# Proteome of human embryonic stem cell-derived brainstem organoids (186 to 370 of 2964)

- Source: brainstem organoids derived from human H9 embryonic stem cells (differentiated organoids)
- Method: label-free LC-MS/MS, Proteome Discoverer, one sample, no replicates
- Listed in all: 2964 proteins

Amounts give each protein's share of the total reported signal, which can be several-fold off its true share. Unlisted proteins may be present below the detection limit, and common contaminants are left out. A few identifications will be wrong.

| Rank | Gene | Description | Abundance (%) |
| --- | --- | --- | --- |
| 186 | RPL12 | Large ribosomal subunit protein uL11 | 0.08 |
| 187 | ST13 | Hsc70-interacting protein | 0.079 |
| 188 | PAFAH1B3 | Platelet-activating factor acetylhydrolase IB subunit alpha1 | 0.079 |
| 189 | VDAC1 | Non-selective voltage-gated ion channel VDAC1 | 0.078 |
| 190 | RUVBL2 | RuvB-like 2 | 0.078 |
| 191 | RPL13A | Large ribosomal subunit protein uL13 | 0.077 |
| 192 | RPS9 | Small ribosomal subunit protein uS4 | 0.076 |
| 193 | HMGA1 | High mobility group protein HMG-I/HMG-Y | 0.076 |
| 194 | ENO2 | Gamma-enolase | 0.076 |
| 195 | SOD1 | Superoxide dismutase [Cu-Zn] | 0.075 |
| 196 | PRDX4 | Peroxiredoxin-4 | 0.075 |
| 197 | NME2 | Nucleoside diphosphate kinase B | 0.074 |
| 198 | RPL14 | Large ribosomal subunit protein eL14 | 0.074 |
| 199 | MDH1 | Malate dehydrogenase, cytoplasmic | 0.073 |
| 200 | CRABP2 | Cellular retinoic acid-binding protein 2 | 0.072 |
| 201 | RPL29 | Large ribosomal subunit protein eL29 | 0.072 |
| 202 | DCX | Neuronal migration protein doublecortin | 0.072 |
| 203 | PAICS | Bifunctional phosphoribosylaminoimidazole carboxylase/phosphoribosylaminoimidazole succinocarboxamide synthetase | 0.071 |
| 204 | PHB1 | Prohibitin 1 | 0.071 |
| 205 | DDX5 | Probable ATP-dependent RNA helicase DDX5 | 0.07 |
| 206 | RPL24 | Large ribosomal subunit protein eL24 | 0.07 |
| 207 | AHCY | Adenosylhomocysteinase | 0.07 |
| 208 | RPN1 | Dolichyl-diphosphooligosaccharide--protein glycosyltransferase subunit 1 | 0.07 |
| 209 | RPL27 | Large ribosomal subunit protein eL27 | 0.069 |
| 210 | RPL22 | Large ribosomal subunit protein eL22 | 0.069 |
| 211 | PABPC1 | Polyadenylate-binding protein 1 | 0.069 |
| 212 | RCC2 | Protein RCC2 | 0.068 |
| 213 | H1-0 | Histone H1.0 | 0.068 |
| 214 | H2AX | Histone H2AX | 0.068 |
| 215 | PCNA | Proliferating cell nuclear antigen | 0.068 |
| 216 | RPS7 | Small ribosomal subunit protein eS7 | 0.067 |
| 217 | ATP1A1 | Sodium/potassium-transporting ATPase subunit alpha-1 | 0.067 |
| 218 | PTBP1 | Polypyrimidine tract-binding protein 1 | 0.067 |
| 219 | DPYSL4 | Dihydropyrimidinase-related protein 4 | 0.066 |
| 220 | ELAVL1 | ELAV-like protein 1 | 0.066 |
| 221 | PRDX3 | Thioredoxin-dependent peroxide reductase, mitochondrial | 0.065 |
| 222 | LMNB2 | Lamin-B2 | 0.065 |
| 223 | RPS13 | Small ribosomal subunit protein uS15 | 0.065 |
| 224 | ALDH7A1 | Alpha-aminoadipic semialdehyde dehydrogenase | 0.064 |
| 225 | RPL31 | Large ribosomal subunit protein eL31 | 0.064 |
| 226 | PRPF19 | Pre-mRNA-processing factor 19 | 0.064 |
| 227 | RPL17 | Large ribosomal subunit protein uL22 | 0.064 |
| 228 | IMPDH2 | Inosine-5'-monophosphate dehydrogenase 2 | 0.064 |
| 229 | VCL | Vinculin | 0.064 |
| 230 | PRKCSH | Glucosidase 2 subunit beta | 0.064 |
| 231 | H2BC5 | Histone H2B type 1-D | 0.063 |
| 232 | RPS18 | Small ribosomal subunit protein uS13 | 0.063 |
| 233 | DDAH2 | Putative hydrolase DDAH2 | 0.062 |
| 234 | HNRNPA0 | Heterogeneous nuclear ribonucleoprotein A0 | 0.062 |
| 235 | PRDX6 | Peroxiredoxin-6 | 0.062 |
| 236 | RANBP1 | Ran-specific GTPase-activating protein | 0.062 |
| 237 | CORO1C | Coronin-1C | 0.061 |
| 238 | ISYNA1 | Inositol-3-phosphate synthase 1 | 0.061 |
| 239 | RPS25 | Small ribosomal subunit protein eS25 | 0.06 |
| 240 | FKBP4 | Peptidyl-prolyl cis-trans isomerase FKBP4 | 0.06 |
| 241 | PSAT1 | Phosphoserine aminotransferase | 0.06 |
| 242 | IGF2BP3 | Insulin-like growth factor 2 mRNA-binding protein 3 | 0.06 |
| 243 | SEPTIN2 | Septin-2 | 0.06 |
| 244 | PFN2 | Profilin-2 | 0.06 |
| 245 | PCBP2 | Poly(rC)-binding protein 2 | 0.059 |
| 246 | SLC25A5 | ADP/ATP translocase 2 | 0.059 |
| 247 | CLIC1 | Chloride intracellular channel protein 1 | 0.059 |
| 248 | RUVBL1 | RuvB-like 1 | 0.059 |
| 249 | RPL18A | Large ribosomal subunit protein eL20 | 0.059 |
| 250 | CLU | Clusterin | 0.058 |
| 251 | H2BC14 | Histone H2B type 1-M | 0.058 |
| 252 | PARK7 | Parkinson disease protein 7 | 0.058 |
| 253 | RPL15 | Large ribosomal subunit protein eL15 | 0.057 |
| 254 | RPLP0 | Large ribosomal subunit protein uL10 | 0.057 |
| 255 | NIPSNAP1 | Protein NipSnap homolog 1 | 0.056 |
| 256 | RPL23 | Large ribosomal subunit protein uL14 | 0.056 |
| 257 | HINT1 | Adenosine 5'-monophosphoramidase HINT1 | 0.056 |
| 258 | RALY | RNA-binding protein Raly | 0.055 |
| 259 | RPS5 | Small ribosomal subunit protein uS7 | 0.055 |
| 260 | RPS12 | Small ribosomal subunit protein eS12 | 0.055 |
| 261 | TPM4 | Tropomyosin alpha-4 chain | 0.054 |
| 262 | TUFM | Elongation factor Tu, mitochondrial | 0.054 |
| 263 | RPS17 | Small ribosomal subunit protein eS17 | 0.054 |
| 264 | ACTN4 | Alpha-actinin-4 | 0.053 |
| 265 | SLC25A3 | Solute carrier family 25 member 3 | 0.053 |
| 266 | EIF5A | Eukaryotic translation initiation factor 5A-1 | 0.053 |
| 267 | GNB1 | Guanine nucleotide-binding protein G(I)/G(S)/G(T) subunit beta-1 | 0.053 |
| 268 | ANP32A | Acidic leucine-rich nuclear phosphoprotein 32 family member A | 0.053 |
| 269 | RPS10 | Small ribosomal subunit protein eS10 | 0.053 |
| 270 | SSB | Lupus La protein | 0.053 |
| 271 | NEFL | Neurofilament light polypeptide | 0.053 |
| 272 | RPL19 | Large ribosomal subunit protein eL19 | 0.053 |
| 273 | SF3B3 | Splicing factor 3B subunit 3 | 0.052 |
| 274 | PPP2R1A | Serine/threonine-protein phosphatase 2A 65 kDa regulatory subunit A alpha isoform | 0.052 |
| 275 | GLO1 | Lactoylglutathione lyase | 0.052 |
| 276 | CTSD | Cathepsin D | 0.052 |
| 277 | SRSF4 | Serine/arginine-rich splicing factor 4 | 0.051 |
| 278 | DARS1 | Aspartate--tRNA ligase, cytoplasmic | 0.051 |
| 279 | RPL30 | Large ribosomal subunit protein eL30 | 0.05 |
| 280 | MYL6 | Myosin light polypeptide 6 | 0.05 |
| 281 | RPL35 | Large ribosomal subunit protein uL29 | 0.05 |
| 282 | DHX15 | ATP-dependent RNA helicase DHX15 | 0.05 |
| 283 | RPL10A | Large ribosomal subunit protein uL1 | 0.049 |
| 284 | NUMA1 | Nuclear mitotic apparatus protein 1 | 0.049 |
| 285 | MAPRE1 | Microtubule-associated protein RP/EB family member 1 | 0.049 |
| 286 | RTCB | RNA-splicing ligase RtcB homolog | 0.048 |
| 287 | HSD17B4 | Peroxisomal multifunctional enzyme type 2 | 0.048 |
| 288 | RHOA | Transforming protein RhoA | 0.048 |
| 289 | RBM14 | RNA-binding protein 14 | 0.047 |
| 290 | HSPH1 | Heat shock protein 105 kDa | 0.047 |
| 291 | ALDH18A1 | Delta-1-pyrroline-5-carboxylate synthase | 0.047 |
| 292 | MYH9 | Myosin-9 | 0.047 |
| 293 | PSIP1 | PC4 and SFRS1-interacting protein | 0.047 |
| 294 | ANXA6 | Annexin A6 | 0.046 |
| 295 | FKBP3 | Peptidyl-prolyl cis-trans isomerase FKBP3 | 0.046 |
| 296 | SPTAN1 | Spectrin alpha chain, non-erythrocytic 1 | 0.046 |
| 297 | MAP2 | Microtubule-associated protein 2 | 0.046 |
| 298 | ACLY | ATP-citrate synthase | 0.046 |
| 299 | RPL11 | Large ribosomal subunit protein uL5 | 0.046 |
| 300 | PSMA6 | Proteasome subunit alpha type-6 | 0.046 |
| 301 | HMGB3 | High mobility group protein B3 | 0.045 |
| 302 | MTHFD1 | C-1-tetrahydrofolate synthase, cytoplasmic | 0.045 |
| 303 | PSMA1 | Proteasome subunit alpha type-1 | 0.045 |
| 304 | RPL32 | Large ribosomal subunit protein eL32 | 0.045 |
| 305 | ATP6V1A | V-type proton ATPase catalytic subunit A | 0.045 |
| 306 | ADH5 | Alcohol dehydrogenase class-3 | 0.045 |
| 307 | HNRNPDL | Heterogeneous nuclear ribonucleoprotein D-like | 0.045 |
| 308 | PA2G4 | Proliferation-associated protein 2G4 | 0.045 |
| 309 | SNRPD3 | Small nuclear ribonucleoprotein Sm D3 | 0.044 |
| 310 | PSMC2 | 26S proteasome regulatory subunit 7 | 0.044 |
| 311 | SNRNP200 | U5 small nuclear ribonucleoprotein 200 kDa helicase | 0.044 |
| 312 | HNRNPUL2 | Heterogeneous nuclear ribonucleoprotein U-like protein 2 | 0.044 |
| 313 | SPTBN1 | Spectrin beta chain, non-erythrocytic 1 | 0.044 |
| 314 | SND1 | Staphylococcal nuclease domain-containing protein 1 | 0.043 |
| 315 | RPS23 | Small ribosomal subunit protein uS12 | 0.043 |
| 316 | PSMC1 | 26S proteasome regulatory subunit 4 | 0.043 |
| 317 | PSMD2 | 26S proteasome non-ATPase regulatory subunit 2 | 0.043 |
| 318 | G3BP1 | Ras GTPase-activating protein-binding protein 1 | 0.042 |
| 319 | ACTL6A | Actin-like protein 6A | 0.042 |
| 320 | CACYBP | Calcyclin-binding protein | 0.042 |
| 321 | SEPTIN11 | Septin-11 | 0.042 |
| 322 | TALDO1 | Transaldolase | 0.042 |
| 323 | FBL | rRNA 2'-O-methyltransferase fibrillarin | 0.042 |
| 324 | HNRNPF | Heterogeneous nuclear ribonucleoprotein F | 0.042 |
| 325 | PFKM | ATP-dependent 6-phosphofructokinase, muscle type | 0.042 |
| 326 | PSMB6 | Proteasome subunit beta type-6 | 0.042 |
| 327 | PSMC4 | 26S proteasome regulatory subunit 6B | 0.042 |
| 328 | ILF2 | Interleukin enhancer-binding factor 2 | 0.041 |
| 329 | DDX1 | ATP-dependent RNA helicase DDX1 | 0.041 |
| 330 | HP1BP3 | Heterochromatin protein 1-binding protein 3 | 0.041 |
| 331 | GNAI2 | Guanine nucleotide-binding protein G(i) subunit alpha-2 | 0.041 |
| 332 | RPL38 | Large ribosomal subunit protein eL38 | 0.041 |
| 333 | ATP6V1B2 | V-type proton ATPase subunit B, brain isoform | 0.041 |
| 334 | GLUD1 | Glutamate dehydrogenase 1, mitochondrial | 0.04 |
| 335 | EPRS1 | Bifunctional glutamate/proline--tRNA ligase | 0.04 |
| 336 | SRSF2 | Serine/arginine-rich splicing factor 2 | 0.04 |
| 337 | KIF5B | Kinesin-1 heavy chain | 0.04 |
| 338 | RPL23A | Large ribosomal subunit protein uL23 | 0.04 |
| 339 | ALYREF | THO complex subunit 4 | 0.04 |
| 340 | CAP1 | Adenylyl cyclase-associated protein 1 | 0.04 |
| 341 | SNRPB | Small nuclear ribonucleoprotein-associated proteins B and B' | 0.04 |
| 342 | SFXN1 | Sideroflexin-1 | 0.039 |
| 343 | SRP14 | Signal recognition particle 14 kDa protein | 0.039 |
| 344 | RPS15A | Small ribosomal subunit protein uS8 | 0.039 |
| 345 | PSMA5 | Proteasome subunit alpha type-5 | 0.039 |
| 346 | RPLP1 | Large ribosomal subunit protein P1 | 0.039 |
| 347 | RAC1 | Ras-related C3 botulinum toxin substrate 1 | 0.038 |
| 348 | CTSC | Dipeptidyl peptidase 1 | 0.038 |
| 349 | RPL28 | Large ribosomal subunit protein eL28 | 0.038 |
| 350 | ERP29 | Endoplasmic reticulum resident protein 29 | 0.038 |
| 351 | PSMD11 | 26S proteasome non-ATPase regulatory subunit 11 | 0.038 |
| 352 | CAPZB | F-actin-capping protein subunit beta | 0.037 |
| 353 | QPRT | Nicotinate-nucleotide pyrophosphorylase [carboxylating] | 0.037 |
| 354 | AARS1 | Alanine--tRNA ligase, cytoplasmic | 0.037 |
| 355 | RAB1A | Ras-related protein Rab-1A | 0.037 |
| 356 | ACAT2 | Acetyl-CoA acetyltransferase, cytosolic | 0.037 |
| 357 | EIF3A | Eukaryotic translation initiation factor 3 subunit A | 0.037 |
| 358 | CAPZA1 | F-actin-capping protein subunit alpha-1 | 0.037 |
| 359 | UBA2 | SUMO-activating enzyme subunit 2 | 0.036 |
| 360 | HNRNPAB | Heterogeneous nuclear ribonucleoprotein A/B | 0.036 |
| 361 | TUBA4A | Tubulin alpha-4A chain | 0.036 |
| 362 | COX5A | Cytochrome c oxidase subunit 5A, mitochondrial | 0.036 |
| 363 | RCN1 | Reticulocalbin-1 | 0.035 |
| 364 | RPS27 | Small ribosomal subunit protein eS27 | 0.035 |
| 365 | AKR1A1 | Aldo-keto reductase family 1 member A1 | 0.035 |
| 366 | GTF2I | General transcription factor II-I | 0.035 |
| 367 | LRPPRC | Leucine-rich PPR motif-containing protein, mitochondrial | 0.035 |
| 368 | RAB11B | Ras-related protein Rab-11B | 0.035 |
| 369 | PSMC6 | 26S proteasome regulatory subunit 10B | 0.035 |
| 370 | PSMC3 | 26S proteasome regulatory subunit 6A | 0.035 |